FDXR – NADPH:adrenodoxin oxidoreductase, mitochondrial, Homo sapiens [P22570] (entries 1 to 239 of 957)

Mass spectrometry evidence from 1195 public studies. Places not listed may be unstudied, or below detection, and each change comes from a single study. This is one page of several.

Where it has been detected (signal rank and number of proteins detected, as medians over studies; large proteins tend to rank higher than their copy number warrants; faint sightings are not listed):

- adrenal gland; #48 of 6300 (3 studies, 19 to 75)
- VL-17A cells; #72 of 6100 (1 study)
- granulosa cells; #76 of 4000 (4 studies, 37 to 120)
- C3A cells; #74 of 3400 (1 study)
- adrenal medulla; #64 of 2400 (1 study)
- pheochromocytoma cells; #81 of 3600 (1 study)
- giant cell tumor of bone cells; #130 of 7000 (1 study)
- LP-1 cells; #150 of 8100 (1 study)
- HepAD38 cells; #220 of 4400 (1 study)
- HEL cells; #260 of 5500 (1 study)
- differentiated neurons; #200 of 3200 (1 study)
- oocytes; #170 of 1900 (1 study)
- patient-derived tumoroids; #320 of 6600 (1 study)
- HepG2 cells; #300 of 5700 (22 studies, middle half 190 to 500)
- lung airway cells; #160 of 1500 (1 study)
- KYSE-270 cells; #390 of 8300 (1 study)
- small airway; #230 of 2600 (1 study)
- nasal epithelium ALI culture (Homo sapiens with Severe acute respiratory syndrome coronavirus 2); #300 of 4300 (1 study)
- nasal epithelium ALI culture; #310 of 4300 (1 study)
- NCI-H292 cells; #220 of 2000 (1 study)
- podocytes; #260 of 2700 (2 studies, 210 to 310)
- ERα-CALUX cells; #360 of 4700 (1 study)
- OPM-2 cells; #500 of 8100 (1 study)
- bile duct; #400 of 4600 (1 study)
- HBLAK cells; #290 of 2400 (1 study)
- SD-1 cells; #450 of 5700 (1 study)
- intrahepatic cholangiocarcinoma cell lines; #310 of 2700 (1 study)
- kidney endothelial cells; #560 of 8500 (1 study)
- lung endothelial cells; #560 of 8500 (1 study)
- AGS cells; #440 of 5300 (3 studies, 310 to 920)
- cardiac endothelial cells; #570 of 8400 (1 study)
- skin tumor; #510 of 6500 (1 study)
- anterior lens capsule; #470 of 5500 (1 study)
- N/TERT-1 keratinocytes; #530 of 6900 (1 study)
- UPMM2 cells; #350 of 3000 (1 study)
- UPMM3 cells; #380 of 3200 (1 study)
- air-liquid interface bronchial epithelial cultures (Homo sapiens with Rhinovirus C); #300 of 1900 (1 study)
- A549 cells (Homo sapiens with Influenza A virus); #580 of 7100 (4 studies, 560 to 850)
- cancer-associated fibroblasts; #580 of 6700 (2 studies, 510 to 640)
- enteroids; #570 of 6300 (1 study)
- valve interstitial cells; #620 of 7600 (1 study)
- urothelial tumor cells; #440 of 3700 (1 study)
- KCNR cells; #690 of 8700 (1 study)
- SK-N-SH cells; #430 of 3300 (1 study)
- QH cells; #450 of 3500 (1 study)
- urothelial tumoroids; #470 of 3800 (1 study)
- CD8+ CAR-T cells; #630 of 6400 (1 study)
- iPSC-derived astrocytes; #650 of 6800 (4 studies, 340 to 960)
- CHLA-266 cells; #420 of 2700 (1 study)
- CD4+ CAR-T cells; #570 of 5100 (1 study)
- SK-N-SH cells (Homo sapiens with Severe acute respiratory syndrome coronavirus 2); #540 of 4600 (1 study)
- coronary artery endothelial cells; #500 of 3900 (4 studies, 420 to 1500)
- honeycomb cyst airway; #480 of 3500 (1 study)
- fibroblasts (Homo sapiens with Human betaherpesvirus 5); #680 of 6900 (1 study)
- 2-cell embryo; #640 of 6100 (1 study)
- U2OS cells; #580 of 4800 (20 studies, middle half 370 to 800)
- NLF cells; #500 of 3600 (1 study)
- HSMM-C3 cells; #540 of 4100 (1 study)
- choroid plexus organoids; #680 of 6300 (1 study)
- NCI-H23 cells; #640 of 5400 (2 studies, 340 to 940)
- liver endothelial cells; #790 of 8400 (1 study)
- blood outgrowth endothelial cells; #800 of 8300 (1 study)
- pancreatic cancer cells; #700 of 6300 (3 studies, 370 to 2600)
- RT-112 cells; #450 of 2600 (1 study)
- germinal vesicle oocytes; #690 of 6000 (1 study)
- endothelial colony forming cells; #810 of 8300 (1 study)
- A549 cells; #710 of 6200 (31 studies, middle half 540 to 970)
- endothelial cells; #470 of 2700 (2 studies, 330 to 610)
- low-grade serous ovarian carcinoma cell lines; #680 of 5500 (1 study)
- NCI-H929 cells; #880 of 8500 (1 study)
- LS180 cells; #990 of 11000 (1 study)
- VM-Cub-1 cells; #480 of 2400 (1 study)
- ovarian carcinoma; #650 of 4400 (1 study)
- LNCaP cells; #700 of 5000 (8 studies, middle half 610 to 750)
- H226 cells; #550 of 3100 (1 study)
- SK-N-SH cells (Homo sapiens with West Nile virus); #570 of 3200 (1 study)
- EA.hy926 cells; #890 of 7900 (2 studies, 440 to 1300)
- lymphoblastoid cells; #610 of 3600 (2 studies, 590 to 630)
- ACH-3P cells; #520 of 2600 (1 study)
- intestinal epithelial cell monolayers; #760 of 5500 (1 study)
- iPSC-derived retinal pigment epithelium; #890 of 7600 (1 study)
- DKFZ-BT40 cells; #770 of 5600 (1 study)
- hepatic stellate cells; #830 of 6400 (1 study)
- A549 cells (Homo sapiens with Influenza B virus); #760 of 5300 (1 study)
- BT12 cells; #510 of 2400 (1 study)
- skin organoid epidermis; #880 of 7100 (1 study)
- brain microvascular endothelial cells; #730 of 4900 (5 studies, 660 to 880)
- Merkel cell carcinoma xenograft tumor (Homo sapiens with Mus musculus); #1100 of 11000 (1 study)
- MAST109 cells; #980 of 8700 (1 study)
- IGROV1 cells; #760 of 5200 (1 study)
- cardiac microtissue; #610 of 3300 (1 study)
- A549 cells (Homo sapiens with Human adenovirus C serotype 5); #800 of 5600 (1 study)
- synovial fibroblasts; #830 of 6000 (1 study)
- MD55A3 cells; #950 of 7700 (1 study)
- NCI-H660 cells; #1100 of 9500 (1 study)
- brain endothelial cells; #1000 of 8500 (1 study)
- cancer cell lines; #920 of 6900 (2 studies, 650 to 1200)
- JHOC-5 cells; #910 of 6900 (2 studies, 540 to 1300)
- TT cells; #990 of 8100 (1 study)
- ovarian clear cell carcinoma cells; #870 of 6100 (1 study)
- HepaRG cells; #520 of 2200 (3 studies, 420 to 820)
- SK-N-SH cells (Homo sapiens with Japanese encephalitis virus); #630 of 3200 (1 study)
- H4 cells; #800 of 5100 (1 study)
- HSC-6 cells; #640 of 3200 (1 study)
- jejunal enteroids; #930 of 6700 (1 study)
- LNCaP AI cells; #930 of 6700 (1 study)
- craniopharyngioma; #680 of 3600 (1 study)
- medulloblastoma tumor; #1000 of 8300 (1 study)
- proximal tubular epithelial cells; #920 of 6400 (1 study)
- interventricular septum; #860 of 5400 (1 study)
- colorectal cancer organoids; #920 of 6200 (3 studies, 860 to 2100)
- OMM2.5 cells; #680 of 3400 (1 study)
- lymphoma cell lines; #1100 of 9100 (1 study)
- lung microvascular endothelial cells; #800 of 4600 (1 study)
- SK-HEP-1 cells; #720 of 3600 (1 study)
- organotypic epidermis; #980 of 6700 (1 study)
- DKFZ-BT66 cells; #900 of 5700 (1 study)
- JeKo-1 cells; #890 of 5500 (1 study)
- HMC3 cells; #1100 of 8100 (2 studies, 940 to 1200)
- ACHN cells; #710 of 3400 (1 study)
- aortic endothelial cells; #950 of 6100 (2 studies, 850 to 1100)
- HFF-1 cells (Homo sapiens with Human betaherpesvirus 5); #870 of 5100 (1 study)
- skin mast cells; #660 of 2900 (1 study)
- skin-derived mast cells; #780 of 4100 (1 study)
- bladder cancer cell lines; #860 of 4900 (1 study)
- SeAx cells; #720 of 3500 (1 study)
- SIG-M5 cells; #940 of 5800 (1 study)
- differentiated neural progenitor cells; #950 of 5900 (1 study)
- A2780 cells; #970 of 6100 (4 studies, 500 to 1800)
- tumor; #990 of 6200 (1 study)
- HCT116 cells; #910 of 5300 (33 studies, middle half 760 to 1200)
- cultured adipocytes; #980 of 6000 (1 study)
- A-498 cells; #930 of 5300 (2 studies, 670 to 1200)
- occipital artery; #830 of 4200 (1 study)
- colon cancer cells; #1000 of 6100 (1 study)
- bone marrow mesenchymal stem cells; #960 of 5500 (2 studies, 910 to 1000)
- K562 cells; #990 of 5900 (24 studies, middle half 770 to 1200)
- T24 cells; #1000 of 6400 (2 studies, 940 to 1100)
- LPS141 cells; #1100 of 6600 (1 study)
- Mast97 cells; #1200 of 8700 (1 study)
- neural progenitor cells; #1000 of 5700 (5 studies, 890 to 3200)
- neural stem cells; #1200 of 8400 (2 studies, 1100 to 1300)
- WM239A cells; #1100 of 7200 (1 study)
- prostate cancer cells; #1100 of 7100 (3 studies, 450 to 1400)
- TEX cells; #1100 of 6800 (1 study)
- cardiac organoids; #960 of 5200 (2 studies, 960 to 970)
- testis; #830 of 3900 (2 studies, 85 to 1600)
- SW1463 cells; #1200 of 8600 (1 study)
- PEO1 cells; #1100 of 6300 (1 study)
- RC-K8 cells; #1200 of 7800 (1 study)
- epidermis; #660 of 2400 (2 studies, 490 to 840)
- kidney tubulointerstitium; #1100 of 6800 (1 study)
- BT40 cells; #920 of 4600 (1 study)
- H460 cells; #930 of 4800 (2 studies, 690 to 1200)
- 2102Ep cells; #770 of 3200 (1 study)
- induced hepatocytes; #1000 of 5900 (1 study)
- intestinal organoid monolayers (Homo sapiens with microbial community); #1100 of 6300 (1 study)
- KM12C cells; #1100 of 6800 (1 study)
- right atrium; #990 of 5200 (2 studies, 930 to 1100)
- ovarian tumor; #1200 of 7300 (3 studies, 1100 to 1400)
- myospheres; #680 of 2500 (1 study)
- trophoblast stem cells; #1000 of 5200 (2 studies, 980 to 1000)
- primary hepatocytes; #980 of 4900 (3 studies, 910 to 1100)
- GSC456 glioblastoma stem cells; #1200 of 7000 (1 study)
- BJ fibroblasts; #700 of 2500 (1 study)
- cultured cancer cells; #1300 of 8300 (1 study)
- epidermis of skin equivalent; #850 of 3700 (1 study)
- QBI-293 cells; #1200 of 7000 (1 study)
- HaCaT cells; #890 of 3900 (7 studies, 610 to 1900)
- AML blasts; #1100 of 5800 (2 studies, 700 to 1500)
- iPSC-derived cardiomyocytes; #1100 of 6000 (7 studies, 1000 to 2300)
- testicular peritubular cells; #730 of 2600 (2 studies, 690 to 760)
- glioblastoma primary cells; #810 of 3200 (1 study)
- liver spheroids; #890 of 3700 (2 studies, 810 to 960)
- UPMD2 cells; #820 of 3200 (1 study)
- OV231 cells; #1300 of 7200 (1 study)
- SNU-C5 cells (Homo sapiens with Escherichia coli); #1400 of 9100 (1 study)
- LX-2 cells; #1300 of 7300 (2 studies, 620 to 1900)
- cortical organoids; #1000 of 4900 (3 studies, 900 to 1900)
- MV4-11 cells; #1200 of 6700 (5 studies, 950 to 1500)
- liver sinusoidal endothelial cells; #1200 of 6800 (1 study)
- astrocytes (Homo sapiens with Human immunodeficiency virus 1 with Severe acute respiratory syndrome coronavirus 2); #1100 of 5600 (1 study)
- PC-3 cells; #1200 of 6400 (9 studies, middle half 1100 to 1500)
- hepatocytes; #890 of 3500 (7 studies, 360 to 1000)
- MNT-1 cells; #1100 of 5800 (2 studies, 1100 to 1200)
- blastocyst; #1100 of 5800 (1 study)
- HT-1080 cells; #1100 of 5000 (5 studies, 660 to 1800)
- hepatocyte spheroids; #860 of 3200 (3 studies, 740 to 1000)
- HUVEC; #1200 of 6300 (6 studies, 1100 to 1400)
- OCI-AML5 cells; #1200 of 5900 (1 study)
- MUTZ-3 cells; #980 of 4200 (1 study)
- cholangiocytes; #1300 of 7500 (1 study)
- gastric cancer cell lines; #1300 of 7500 (1 study)
- HFF-1 cells; #1100 of 5400 (3 studies, 930 to 1300)
- RKO cells; #1100 of 5200 (9 studies, middle half 830 to 1200)
- CaOV3 cells; #1100 of 5000 (1 study)
- SNU-C5 cells; #1400 of 8000 (1 study)
- pancreatic neuroendocrine neoplasm; #1300 of 7000 (1 study)
- liver; #1100 of 4700 (21 studies, middle half 830 to 1300)
- temporal artery; #1000 of 4200 (1 study)
- medulloblastoma; #1400 of 7700 (2 studies, 990 to 1700)
- left atrium; #1100 of 5300 (1 study)
- adipose tissue mast cells; #850 of 3000 (1 study)
- OCI-AML3 cells; #1000 of 4300 (3 studies, 830 to 2200)
- brown adipocytes; #860 of 3100 (1 study)
- leukemic stem/progenitor cells; #1400 of 7800 (1 study)
- pancreas; #1100 of 4500 (5 studies, 300 to 1200)
- A549-ACE2 cells (Homo sapiens with Severe acute respiratory syndrome-related coronavirus); #1200 of 5700 (1 study)
- PeTa cells; #960 of 3700 (1 study)
- U-87 MG cells; #1400 of 7400 (3 studies, 880 to 2600)
- ReN-derived astrocytes; #760 of 2300 (1 study)
- frontal lobe; #870 of 2900 (1 study)
- astrocytes; #1100 of 4800 (2 studies, 1000 to 1200)
- SCaBER cells; #1200 of 5400 (1 study)
- A549-hACE2 cells; #1300 of 6700 (1 study)
- iPSC-derived astrocytes (Homo sapiens with JC polyomavirus); #1400 of 7600 (1 study)
- SW48 cells; #940 of 3400 (1 study)
- COR-L24 cells; #1500 of 8500 (1 study)
- induced neurons; #1400 of 7600 (3 studies, 1400 to 3600)
- A549-hACE2 cells (Homo sapiens with Severe acute respiratory syndrome coronavirus 2); #1300 of 6700 (1 study)
- A431 cells; #1300 of 6200 (4 studies, 1200 to 1600)
- fibroblasts; #1300 of 6800 (5 studies, 180 to 4500)
- NB1 cells; #1500 of 8300 (2 studies)
- exocrine pancreas; #1300 of 5800 (2 studies, 780 to 1700)
- osteoblasts; #1400 of 7100 (1 study)
- lentoid bodies; #1600 of 8700 (1 study)
- placenta barrier model; #1400 of 7000 (1 study)
- brain; #1100 of 4700 (5 studies, 940 to 2000)
- NIH:OVCAR-3 cells; #1200 of 4900 (1 study)
- MIA PaCa-2 cells; #1300 of 5600 (10 studies, middle half 990 to 1600)
- platelets; #1000 of 3800 (2 studies, 560 to 1500)
- astrocytes (Homo sapiens with Severe acute respiratory syndrome coronavirus 2); #1300 of 5600 (1 study)
- CD8+ T cell clones; #910 of 2800 (1 study)
- HEK293A cells; #1100 of 4400 (1 study)
- HEL92.1.7 cells; #1300 of 5800 (1 study)
- HFFF2 cells; #1400 of 6700 (1 study)
- kidney tubular epithelial cells; #1600 of 9200 (1 study)
- esophagus; #1200 of 4600 (4 studies, 750 to 1400)
- bone marrow plasma cells; #1200 of 4900 (2 studies, 930 to 1500)